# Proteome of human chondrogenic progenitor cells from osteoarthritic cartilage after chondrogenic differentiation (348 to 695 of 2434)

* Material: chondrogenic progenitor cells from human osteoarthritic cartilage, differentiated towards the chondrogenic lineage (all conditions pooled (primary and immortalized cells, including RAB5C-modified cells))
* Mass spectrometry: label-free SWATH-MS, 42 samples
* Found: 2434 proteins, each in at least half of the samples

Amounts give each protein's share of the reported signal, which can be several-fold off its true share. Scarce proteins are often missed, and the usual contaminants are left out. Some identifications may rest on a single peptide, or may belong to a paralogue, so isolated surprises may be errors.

Rank	Gene	Protein id	Description	Amount (%)
348	AP2B1	P63010	AP-2 complex subunit beta	0.061
349	ERGIC1	Q969X5	Endoplasmic reticulum-Golgi intermediate compartment protein 1	0.061
350	UQCRC2	H3BSJ9	Cytochrome b-c1 complex subunit 2, mitochondrial	0.061
351	HNRNPM	P52272	Heterogeneous nuclear ribonucleoprotein M	0.061
352	RPL11	P62913	Large ribosomal subunit protein uL5	0.061
353	SLC25A24	Q6NUK1	Mitochondrial adenyl nucleotide antiporter SLC25A24	0.061
354	AIFM1	O95831	Apoptosis-inducing factor 1, mitochondrial	0.06
355	IFIT2	A0A087X279	Interferon-induced protein with tetratricopeptide repeats 2	0.06
356	SPTAN1	A0A0D9SGF6	Spectrin alpha chain, non-erythrocytic 1	0.06
357	DYNC1H1	Q14204	Cytoplasmic dynein 1 heavy chain 1	0.06
358	HYOU1	A0A087X054	Hypoxia up-regulated protein 1	0.059
359	CSTB	P04080	Cystatin-B	0.058
360	CUL4B	K4DI93	Cullin 4B, isoform CRA_e (Cullin-4B)	0.058
361	TRIM25	Q14258	E3 ubiquitin/ISG15 ligase TRIM25	0.058
362	IKBIP	Q70UQ0	Inhibitor of nuclear factor kappa-B kinase-interacting protein	0.057
363	RPL3	P39023	Large ribosomal subunit protein uL3	0.057
364	RUVBL2	Q9Y230	RuvB-like 2	0.057
365	SAMHD1	Q9Y3Z3	Deoxynucleoside triphosphate triphosphohydrolase SAMHD1	0.057
366	FARSB	Q9NSD9	Phenylalanine--tRNA ligase beta subunit	0.057
367	UQCRFS1	P47985	Cytochrome b-c1 complex subunit Rieske, mitochondrial	0.057
368	CDC42	P60953	Cell division control protein 42 homolog	0.057
369	PSMA4	P25789	Proteasome subunit alpha type-4	0.057
370	EXOC3	D6RB59	Exocyst complex component 3	0.057
371	BZW1	Q7L1Q6	eIF5-mimic protein 2	0.056
372	RPS13	P62277	Small ribosomal subunit protein uS15	0.056
373	CAMK2D	E9PBG7	Calcium/calmodulin-dependent protein kinase type II subunit delta	0.056
374	NDUFS3	O75489	NADH dehydrogenase [ubiquinone] iron-sulfur protein 3, mitochondrial	0.056
375	EIF3L	B0QY89	Eukaryotic translation initiation factor 3 subunit L	0.056
376	CCT7	Q99832	T-complex protein 1 subunit eta	0.056
377	OAT	P04181	Ornithine aminotransferase, mitochondrial	0.055
378	MAP1B	P46821	Microtubule-associated protein 1B	0.055
379	NAGK	Q9UJ70	N-acetyl-D-glucosamine kinase	0.054
380	ACTN4	O43707	Alpha-actinin-4	0.054
381	RPL18	J3QQ67	60S ribosomal protein L18	0.054
382	CD59	P13987	CD59 glycoprotein	0.054
383	CMPK1	P30085	UMP-CMP kinase	0.054
384	ETFA	P13804	Electron transfer flavoprotein subunit alpha, mitochondrial	0.054
385	COL12A1	D6RGG3	Collagen alpha-1(XII) chain	0.054
386	USO1	O60763	General vesicular transport factor p115	0.054
387	PARK7	K7ELW0	Protein/nucleic acid deglycase DJ-1	0.054
388	HEXA	H3BS10	Beta-hexosaminidase (EC 3.2.1.52)	0.054
389	NCKAP1	Q9Y2A7	Nck-associated protein 1	0.053
390	MAOA	P21397	Amine oxidase [flavin-containing] A	0.053
391	RPL13	P26373	Large ribosomal subunit protein eL13	0.053
392	ACO1	P21399	Cytoplasmic aconitate hydratase	0.053
393	PGLS	O95336	6-phosphogluconolactonase	0.053
394	PSME2	A0A087X1Z3	Proteasome activator complex subunit 2	0.053
395	GPD2	P43304	Glycerol-3-phosphate dehydrogenase, mitochondrial	0.052
396	RPS3A	P61247	Small ribosomal subunit protein eS1	0.052
397	STAT2	P52630	Signal transducer and activator of transcription 2	0.052
398	SCFD1	Q8WVM8	Sec1 family domain-containing protein 1	0.052
399	KIF5B	P33176	Kinesin-1 heavy chain	0.052
400	PAICS	P22234	Bifunctional phosphoribosylaminoimidazole carboxylase/phosphoribosylaminoimidazole succinocarboxamide synthetase	0.052
401	RPL27A	P46776	Large ribosomal subunit protein uL15	0.052
402	AHNAK2	Q8IVF2	Protein AHNAK2	0.052
403	APMAP	H0Y512	Adipocyte plasma membrane-associated protein	0.052
404	APRT	P07741	Adenine phosphoribosyltransferase	0.051
405	PSMD11	O00231	26S proteasome non-ATPase regulatory subunit 11	0.051
406	HSPA4	P34932	Heat shock 70 kDa protein 4	0.051
407	COL6A1	A0A087X0S5	Collagen alpha-1(VI) chain	0.051
408	CNP	P09543	2',3'-cyclic-nucleotide 3'-phosphodiesterase	0.051
409	LONP1	K7EKE6	Lon protease homolog, mitochondrial (EC 3.4.21.53) (Lon protease-like protein) (LONP) (Mitochondrial ATP-dependent protease Lon) (Serine protease 15)	0.051
410	HNRNPC	G3V576	Heterogeneous nuclear ribonucleoproteins C1/C2	0.05
411	HNRNPR	O43390	Heterogeneous nuclear ribonucleoprotein R	0.05
412	SYNCRIP	O60506	Heterogeneous nuclear ribonucleoprotein Q	0.05
413	GOLT1B	F5H6U7	Vesicle transport protein GOT1B	0.05
414	HDLBP	A0A024R4E5	High density lipoprotein binding protein (Vigilin), isoform CRA_a (Vigilin)	0.05
415	ESD	P10768	S-formylglutathione hydrolase	0.05
416	DDX3X	A0A0D9SG12	ATP-dependent RNA helicase DDX3X	0.05
417	PCYOX1	Q9UHG3	Prenylcysteine oxidase 1	0.05
418	TMT1A	Q9H8H3	Thiol S-methyltransferase TMT1A	0.05
419	AK3	Q9UIJ7	GTP:AMP phosphotransferase AK3, mitochondrial	0.05
420	ATP1B3	P54709	Sodium/potassium-transporting ATPase subunit beta-3	0.05
421	PSMC2	P35998	26S proteasome regulatory subunit 7	0.049
422	B2M	P61769	Beta-2-microglobulin	0.049
423	THBS1	P07996	Thrombospondin-1	0.049
424	IDH1	O75874	Isocitrate dehydrogenase [NADP] cytoplasmic	0.049
425	ACO2	A2A274	Aconitate hydratase, mitochondrial	0.049
426	HLA-B	P01889	HLA class I histocompatibility antigen, B alpha chain	0.049
427	IFIT3	O14879	Interferon-induced protein with tetratricopeptide repeats 3	0.049
428	ATP6V1A	P38606	V-type proton ATPase catalytic subunit A	0.049
429	CAB39	Q9Y376	Calcium-binding protein 39	0.048
430	EIF2AK2	P19525	Interferon-induced, double-stranded RNA-activated protein kinase	0.048
431	RPL22	P35268	Large ribosomal subunit protein eL22	0.048
432	ERP44	Q9BS26	Endoplasmic reticulum resident protein 44	0.047
433	UAP1	Q16222	UDP-N-acetylhexosamine pyrophosphorylase	0.047
434	ACTR1A	P61163	Alpha-centractin	0.047
435	TMEM43	Q9BTV4	Transmembrane protein 43	0.047
436	LTA4H	P09960	Leukotriene A-4 hydrolase	0.047
437	ALDH6A1	Q02252	Methylmalonate-semialdehyde/malonate-semialdehyde dehydrogenase [acylating], mitochondrial	0.046
438	LARS1	Q9P2J5	Leucine--tRNA ligase, cytoplasmic	0.046
439	IARS1	P41252	Isoleucine--tRNA ligase, cytoplasmic	0.046
440	UFL1	O94874	E3 UFM1-protein ligase 1	0.046
441	PICALM	Q13492	Phosphatidylinositol-binding clathrin assembly protein	0.046
442	COL6A2	P12110	Collagen alpha-2(VI) chain	0.046
443	PRKCSH	K7ELL7	Glucosidase 2 subunit beta	0.045
444	NT5E	P21589	5'-nucleotidase	0.045
445	TUBB6	Q9BUF5	Tubulin beta-6 chain	0.045
446	ERO1A	Q96HE7	ERO1-like protein alpha	0.045
447	SEC23A	F5H365	Protein transport protein SEC23	0.045
448	PDGFRA	P16234	Platelet-derived growth factor receptor alpha	0.045
449	PRMT1	E9PKG1	Protein arginine N-methyltransferase 1	0.045
450	ACAA2	P42765	3-ketoacyl-CoA thiolase, mitochondrial	0.045
451	UGGT1	Q9NYU2	UDP-glucose:glycoprotein glucosyltransferase 1	0.045
452	SLC25A1	P53007	Tricarboxylate transport protein, mitochondrial	0.044
453	CORO1C	Q9ULV4	Coronin-1C	0.044
454	OSTC	Q9NRP0	Oligosaccharyltransferase complex subunit OSTC	0.044
455	SDHB	P21912	Succinate dehydrogenase [ubiquinone] iron-sulfur subunit, mitochondrial	0.044
456	ATP5PB	P24539	ATP synthase peripheral stalk subunit b, mitochondrial	0.044
457	ACAA1	H7C131	3-ketoacyl-CoA thiolase, peroxisomal	0.044
458	SLC25A5	P05141	ADP/ATP translocase 2	0.044
459	CKB	P12277	Creatine kinase B-type	0.044
460	LRRC59	Q96AG4	Leucine-rich repeat-containing protein 59	0.044
461	RPL9	P32969	Large ribosomal subunit protein uL6	0.044
462	PA2G4	Q9UQ80	Proliferation-associated protein 2G4	0.044
463	OAS3	Q9Y6K5	2'-5'-oligoadenylate synthase 3	0.044
464	AARS1	P49588	Alanine--tRNA ligase, cytoplasmic	0.043
465	CDC37	Q16543	Hsp90 co-chaperone Cdc37	0.043
466	RPS6	P62753	Small ribosomal subunit protein eS6	0.043
467	PCBP1	Q15365	Poly(rC)-binding protein 1	0.043
468	RPL5	P46777	Large ribosomal subunit protein uL18	0.043
469	PLOD2	O00469	Procollagen-lysine,2-oxoglutarate 5-dioxygenase 2	0.043
470	MARS1	P56192	Methionine--tRNA ligase, cytoplasmic	0.043
471	PFKL	P17858	ATP-dependent 6-phosphofructokinase, liver type	0.043
472	IGF2R	P11717	Cation-independent mannose-6-phosphate receptor	0.043
473	TMX1	Q9H3N1	Thioredoxin-related transmembrane protein 1	0.043
474	SOD1	P00441	Superoxide dismutase [Cu-Zn]	0.042
475	AKR1A1	P14550	Aldo-keto reductase family 1 member A1	0.042
476	SSR4	P51571	Translocon-associated protein subunit delta	0.042
477	VDAC3	Q9Y277	Non-selective voltage-gated ion channel VDAC3	0.042
478	VARS	A0A140T936	Valine--tRNA ligase	0.042
479	LRPPRC	P42704	Leucine-rich PPR motif-containing protein, mitochondrial	0.042
480	LAMP2	P13473	Lysosome-associated membrane glycoprotein 2	0.042
481	PSMD12	O00232	26S proteasome non-ATPase regulatory subunit 12	0.042
482	PDXK	O00764	Pyridoxal kinase	0.042
483	HSD17B12	Q53GQ0	Very-long-chain 3-oxoacyl-CoA reductase	0.042
484	ERAP1	Q9NZ08	Endoplasmic reticulum aminopeptidase 1	0.042
485	SBDS	A0A087X020	Ribosome maturation protein SBDS	0.041
486	HDGF	P51858	Hepatoma-derived growth factor	0.041
487	ALDH1L2	Q3SY69	Mitochondrial 10-formyltetrahydrofolate dehydrogenase	0.041
488	CHI3L1	P36222	Chitinase-3-like protein 1	0.041
489	KTN1	Q86UP2	Kinectin	0.041
490	BCAT1	P54687	Branched-chain-amino-acid aminotransferase, cytosolic	0.041
491	PLCD1	P51178	1-phosphatidylinositol 4,5-bisphosphate phosphodiesterase delta-1	0.041
492	ABCC1	P33527	Multidrug resistance-associated protein 1	0.041
493	RTN3	O95197	Reticulon-3	0.04
494	RCN3	Q96D15	Reticulocalbin-3	0.04
495	CBR3	O75828	Carbonyl reductase [NADPH] 3	0.04
496	RPS20	P60866	Small ribosomal subunit protein uS10	0.04
497	STIP1	P31948	Stress-induced-phosphoprotein 1	0.04
498	HEXB	P07686	Beta-hexosaminidase subunit beta	0.04
499	GART	P22102	Trifunctional purine biosynthetic protein adenosine-3	0.04
500	DNM2	P50570	Dynamin-2	0.04
501	EIF4A1	P60842	Eukaryotic initiation factor 4A-I	0.04
502	IFIH1	Q9BYX4	Interferon-induced helicase C domain-containing protein 1	0.04
503	NNT	Q13423	NAD(P) transhydrogenase, mitochondrial	0.039
504	BSG	P35613	Basigin	0.039
505	TNFAIP2	Q03169	Tumor necrosis factor alpha-induced protein 2	0.039
506	SSB	P05455	Lupus La protein	0.039
507	RIGI	O95786	Antiviral innate immune response receptor RIG-I	0.039
508	NSF	I3L0N3	Vesicle-fusing ATPase	0.039
509	PTGIS	Q16647	Prostacyclin synthase	0.039
510	RPL15	P61313	Large ribosomal subunit protein eL15	0.039
511	H1-5	P16401	Histone H1.5	0.039
512	CYCS	C9JFR7	Cytochrome c	0.039
513	AKR7A2	H3BLU7	Aflatoxin B1 aldehyde reductase member 2	0.039
514	SAR1A	Q9NR31	Small COPII coat GTPase SAR1A	0.039
515	IMPDH2	H0Y4R1	Inosine-5'-monophosphate dehydrogenase 2	0.039
516	RPL18A	Q02543	Large ribosomal subunit protein eL20	0.039
517	AK2	F8W1A4	Adenylate kinase 2, mitochondrial (AK 2) (EC 2.7.4.3) (ATP-AMP transphosphorylase 2) (ATP:AMP phosphotransferase) (Adenylate monophosphate kinase)	0.039
518	ASNA1	A0A087WXS7	ATPase ASNA1 (EC 3.6.-.-) (Arsenical pump-driving ATPase) (Arsenite-stimulated ATPase)	0.039
519	SUMF2	F8WA42	Inactive C-alpha-formylglycine-generating enzyme 2	0.039
520	RECQL	P46063	ATP-dependent DNA helicase Q1	0.039
521	NANS	Q9NR45	N-acetylneuraminate-9-phosphate synthase	0.038
522	AP1B1	Q10567	AP-1 complex subunit beta-1	0.038
523	USP14	A6NJA2	Ubiquitin carboxyl-terminal hydrolase (EC 3.4.19.12)	0.038
524	GLOD4	Q9HC38	Glyoxalase domain-containing protein 4	0.038
525	CYFIP1	Q7L576	Cytoplasmic FMR1-interacting protein 1	0.038
526	SNX6	A0A0A0MRI2	Sorting nexin	0.038
527	EIF3A	Q14152	Eukaryotic translation initiation factor 3 subunit A	0.038
528	CARS1	P49589	Cysteine--tRNA ligase, cytoplasmic	0.038
529	GLS	O94925	Glutaminase kidney isoform, mitochondrial	0.037
530	TNKS1BP1	Q9C0C2	182 kDa tankyrase-1-binding protein	0.037
531	CNN2	B4DUT8	Calponin	0.037
532	FH	P07954	Fumarate hydratase, mitochondrial	0.037
533	VAPA	Q9P0L0	Vesicle-associated membrane protein-associated protein A	0.037
534	FKBP2	P26885	Peptidyl-prolyl cis-trans isomerase FKBP2	0.037
535	MPST	P25325	3-mercaptopyruvate sulfurtransferase	0.037
536	C1QBP	Q07021	Complement component 1 Q subcomponent-binding protein, mitochondrial	0.037
537	OXSR1	C9JIG9	Serine/threonine-protein kinase OSR1	0.037
538	CALD1	Q05682	Caldesmon	0.037
539	PML	P29590	Protein PML	0.036
540	ATP5MG	E9PN17	ATP synthase subunit g, mitochondrial	0.036
541	HSPH1	Q92598	Heat shock protein 105 kDa	0.036
542	ARPC4	P59998	Actin-related protein 2/3 complex subunit 4	0.036
543	SLC1A5	Q15758	Neutral amino acid transporter B(0)	0.036
544	IARS2	Q9NSE4	Isoleucine--tRNA ligase, mitochondrial	0.036
545	PABPC1	A0A087WTT1	Polyadenylate-binding protein (PABP)	0.036
546	ATP6V1B2	P21281	V-type proton ATPase subunit B, brain isoform	0.036
547	H6PD	O95479	GDH/6PGL endoplasmic bifunctional protein	0.036
548	P4HA1	P13674	Prolyl 4-hydroxylase subunit alpha-1	0.035
549	MOGS	Q13724	Mannosyl-oligosaccharide glucosidase	0.035
550	PSMC5	P62195	26S proteasome regulatory subunit 8	0.035
551	FUBP1	E9PEB5	Far upstream element-binding protein 1	0.035
552	MAT2A	P31153	S-adenosylmethionine synthase isoform type-2	0.035
553	FARSA	K7ER00	Phenylalanine--tRNA ligase alpha subunit	0.035
554	PSMC6	A0A087X2I1	26S proteasome regulatory subunit 10B	0.035
555	SUCLG2	E9PDQ8	Succinate--CoA ligase	0.034
556	EPB41L2	O43491	Band 4.1-like protein 2	0.034
557	NDUFS2	O75306	NADH dehydrogenase [ubiquinone] iron-sulfur protein 2, mitochondrial	0.034
558	FASN	A0A0U1RQF0	Fatty acid synthase	0.034
559	NUP155	E9PF10	Nuclear pore complex protein Nup155	0.034
560	UCHL1	D6RE83	Ubiquitin carboxyl-terminal hydrolase (EC 3.4.19.12)	0.034
561	TOM1	O60784	Target of Myb1 membrane trafficking protein	0.034
562	VPS26A	O75436	Vacuolar protein sorting-associated protein 26A	0.034
563	ATP2B4	P23634	Plasma membrane calcium-transporting ATPase 4	0.034
564	RPS14	P62263	Small ribosomal subunit protein uS11	0.034
565	PSMB4	P28070	Proteasome subunit beta type-4	0.034
566	FAM114A1	Q8IWE2	Protein NOXP20	0.034
567	PSMD1	A0A087WW66	26S proteasome non-ATPase regulatory subunit 1	0.034
568	GPX1	A0A087WUQ6	Glutathione peroxidase	0.034
569	EEF1B2	P24534	Elongation factor 1-beta	0.034
570	CLIC1	O00299	Chloride intracellular channel protein 1	0.034
571	RPS23	P62266	Small ribosomal subunit protein uS12	0.034
572	THY1	E9PNQ8	Thy-1 membrane glycoprotein	0.034
573	DARS1	P14868	Aspartate--tRNA ligase, cytoplasmic	0.033
574	IDH2	P48735	Isocitrate dehydrogenase [NADP], mitochondrial	0.033
575	GALNT2	Q10471	Polypeptide N-acetylgalactosaminyltransferase 2	0.033
576	PGM3	O95394	Phosphoacetylglucosamine mutase	0.033
577	NACA	E9PAV3	Nascent polypeptide-associated complex subunit alpha, muscle-specific form	0.033
578	PDLIM5	Q96HC4	PDZ and LIM domain protein 5	0.033
579	PSMD5	Q16401	26S proteasome non-ATPase regulatory subunit 5	0.033
580	TMED10	P49755	Transmembrane emp24 domain-containing protein 10	0.033
581	HNRNPU	Q00839	Heterogeneous nuclear ribonucleoprotein U	0.033
582	ACTA1	P68133	Actin, alpha skeletal muscle	0.033
583	SRPRB	Q9Y5M8	Signal recognition particle receptor subunit beta	0.033
584	XPO1	O14980	Exportin-1	0.033
585	SRPX	P78539	Sushi repeat-containing protein SRPX	0.033
586	GBP1	P32455	Guanylate-binding protein 1	0.033
587	PROCR	A0A0U1RQQ4	Endothelial protein C receptor	0.033
588	RPL31	H7C2W9	60S ribosomal protein L31	0.033
589	ITGA5	P08648	Integrin alpha-5	0.032
590	CPNE3	O75131	Copine-3	0.032
591	PTX3	P26022	Pentraxin-related protein PTX3	0.032
592	GAA	P10253	Lysosomal alpha-glucosidase	0.032
593	SERPINE2	P07093	Glia-derived nexin	0.032
594	PDHA1	P08559	Pyruvate dehydrogenase E1 component subunit alpha, somatic form, mitochondrial	0.032
595	CPOX	P36551	Oxygen-dependent coproporphyrinogen-III oxidase, mitochondrial	0.032
596	HSPB6	A0A1X7SC65	Heat shock protein beta-6	0.032
597	RPS11	P62280	Small ribosomal subunit protein uS17	0.032
598	LMO7	F8WD26	LIM domain only protein 7	0.032
599	IMMT	B9A067	MICOS complex subunit MIC60 (Mitofilin)	0.032
600	BAX	Q07812	Apoptosis regulator BAX	0.032
601	NAP1L1	F8W020	Nucleosome assembly protein 1-like 1	0.032
602	COMT	E7EMS6	Catechol O-methyltransferase	0.032
603	PEPD	P12955	Xaa-Pro dipeptidase	0.032
604	PSMB10	P40306	Proteasome subunit beta type-10	0.032
605	PLPP3	O14495	Phospholipid phosphatase 3	0.032
606	EIF3C	Q99613	Eukaryotic translation initiation factor 3 subunit C	0.032
607	NRAS	P01111	GTPase NRas	0.031
608	ECPAS	J3KN16	Proteasome adapter and scaffold protein ECM29	0.031
609	NARS1	O43776	Asparagine--tRNA ligase, cytoplasmic	0.031
610	ACSL4	O60488	Long-chain-fatty-acid--CoA ligase 4	0.031
611	ROCK1	Q13464	Rho-associated protein kinase 1	0.031
612	CMBL	Q96DG6	Carboxymethylenebutenolidase homolog	0.031
613	XPOT	O43592	Exportin-T	0.031
614	AP1G1	O43747	AP-1 complex subunit gamma-1	0.031
615	ELAVL1	Q15717	ELAV-like protein 1	0.031
616	PSMB9	A2ACR1	Proteasome subunit beta (EC 3.4.25.1)	0.031
617	ARL8B	Q9NVJ2	ADP-ribosylation factor-like protein 8B	0.031
618	NDUFS1	P28331	NADH-ubiquinone oxidoreductase 75 kDa subunit, mitochondrial	0.031
619	EIF2S3	P41091	Eukaryotic translation initiation factor 2 subunit 3	0.031
620	YWHAH	Q04917	14-3-3 protein eta	0.031
621	CAD	P27708	Multifunctional protein CAD	0.031
622	ZYX	H0Y2Y8	Zyxin	0.031
623	PSMB3	P49720	Proteasome subunit beta type-3	0.03
624	PSMB7	Q99436	Proteasome subunit beta type-7	0.03
625	PTGES3	A0A087WYT3	Prostaglandin E synthase 3	0.03
626	ACSL1	E7EPM6	Long-chain-fatty-acid--CoA ligase 1	0.03
627	PSMC3	R4GNH3	26S proteasome regulatory subunit 6A	0.03
628	MYO1D	J3QRN6	Unconventional myosin-Id	0.03
629	RPL13A	M0QYS1	60S ribosomal protein L13a	0.03
630	HERC4	Q5GLZ8	Probable E3 ubiquitin-protein ligase HERC4	0.03
631	HNRNPF	P52597	Heterogeneous nuclear ribonucleoprotein F	0.029
632	MRC2	Q9UBG0	C-type mannose receptor 2	0.029
633	COPS4	D6RFN0	COP9 signalosome complex subunit 4	0.029
634	IFI16	Q16666	Gamma-interferon-inducible protein 16	0.029
635	EIF5	P55010	Eukaryotic translation initiation factor 5	0.029
636	NDUFV2	E7EPT4	NADH dehydrogenase [ubiquinone] flavoprotein 2, mitochondrial	0.029
637	PC	P11498	Pyruvate carboxylase, mitochondrial	0.029
638	CSE1L	P55060	Exportin-2	0.029
639	KARS1	Q15046	Lysine--tRNA ligase	0.029
640	HP1BP3	Q5SSJ5	Heterochromatin protein 1-binding protein 3	0.029
641	PSMB8	X5D2R7	Proteasome subunit beta (EC 3.4.25.1)	0.029
642	PSMC4	P43686	26S proteasome regulatory subunit 6B	0.029
643	SARS	Q5T5C7	Serine--tRNA ligase, cytoplasmic	0.029
644	FKBP9	O95302	Peptidyl-prolyl cis-trans isomerase FKBP9	0.029
645	ARPC2	O15144	Actin-related protein 2/3 complex subunit 2	0.029
646	GSPT1	P15170	Eukaryotic peptide chain release factor GTP-binding subunit ERF3A	0.029
647	HPRT1	P00492	Hypoxanthine-guanine phosphoribosyltransferase	0.029
648	NCEH1	A0A0R4J2G3	Arylacetamide deacetylase-like 1 (Neutral cholesterol ester hydrolase 1)	0.029
649	COL1A1	P02452	Collagen alpha-1(I) chain	0.028
650	PRDX4	Q13162	Peroxiredoxin-4	0.028
651	INF2	Q27J81	Inverted formin-2	0.028
652	PRRC1	Q96M27	Protein PRRC1	0.028
653	ADD1	P35611	Alpha-adducin	0.028
654	ITGAV	P06756	Integrin alpha-V	0.028
655	MYDGF	Q969H8	Myeloid-derived growth factor	0.028
656	STOML2	Q9UJZ1	Stomatin-like protein 2, mitochondrial	0.028
657	MT1M	Q8N339	Metallothionein-1M	0.028
658	SUCLG1	P53597	Succinate--CoA ligase [ADP/GDP-forming] subunit alpha, mitochondrial	0.028
659	CUTA	C9IZG4	Protein CutA	0.028
660	COLGALT1	Q8NBJ5	Procollagen galactosyltransferase 1	0.028
661	ILK	Q13418	Scaffold protein ILK	0.027
662	COX4I1	P13073	Cytochrome c oxidase subunit 4 isoform 1, mitochondrial	0.027
663	PLOD3	O60568	Multifunctional procollagen lysine hydroxylase and glycosyltransferase LH3	0.027
664	F8W031	F8W031	DUF3456 domain-containing protein	0.027
665	ISLR	H0YL90	Immunoglobulin superfamily-containing leucine-rich repeat protein	0.027
666	TIMM44	O43615	Mitochondrial import inner membrane translocase subunit TIM44	0.027
667	GCN1	Q92616	Stalled ribosome sensor GCN1	0.027
668	NDUFA13	Q9P0J0	NADH dehydrogenase [ubiquinone] 1 alpha subcomplex subunit 13	0.027
669	HIBADH	P31937	3-hydroxyisobutyrate dehydrogenase, mitochondrial	0.027
670	PFN2	G5E9Q6	Profilin	0.027
671	TMX3	Q96JJ7	Protein disulfide-isomerase TMX3	0.027
672	LPAR1	Q6GPG7	LPAR1 protein (Lysophosphatidic acid receptor 1) (cDNA FLJ51746, highly similar to Lysophosphatidic acid receptor Edg-2)	0.026
673	AIP	O00170	AH receptor-interacting protein	0.026
674	POTEE	Q6S8J3	POTE ankyrin domain family member E	0.026
675	ACAD9	Q9H845	Complex I assembly factor ACAD9, mitochondrial	0.026
676	PPP2CA	P67775	Serine/threonine-protein phosphatase 2A catalytic subunit alpha isoform	0.026
677	TAP2	A0A087WYD6	Antigen peptide transporter 2	0.026
678	STOM	P27105	Stomatin	0.026
679	EFHD2	Q96C19	EF-hand domain-containing protein D2	0.026
680	BAG2	O95816	BAG family molecular chaperone regulator 2	0.026
681	SLFN5	Q08AF3	Schlafen family member 5	0.026
682	PSMD3	O43242	26S proteasome non-ATPase regulatory subunit 3	0.026
683	PSMD7	P51665	26S proteasome non-ATPase regulatory subunit 7	0.026
684	H3F3B	K7EK07	Histone H3	0.026
685	IPO7	O95373	Importin-7	0.026
686	UQCRC1	P31930	Cytochrome b-c1 complex subunit 1, mitochondrial	0.026
687	TSPO	B1AH87	Putative peripheral benzodiazepine receptor-related protein	0.026
688	ACAT2	Q9BWD1	Acetyl-CoA acetyltransferase, cytosolic	0.026
689	HMGCL	P35914	Hydroxymethylglutaryl-CoA lyase, mitochondrial	0.026
690	PSMD13	Q9UNM6	26S proteasome non-ATPase regulatory subunit 13	0.026
691	STAT3	P40763	Signal transducer and activator of transcription 3	0.025
692	KYNU	Q16719	Kynureninase	0.025
693	PSMB6	P28072	Proteasome subunit beta type-6	0.025
694	TAGLN	Q01995	Transgelin	0.025
695	CORO1B	Q9BR76	Coronin-1B	0.025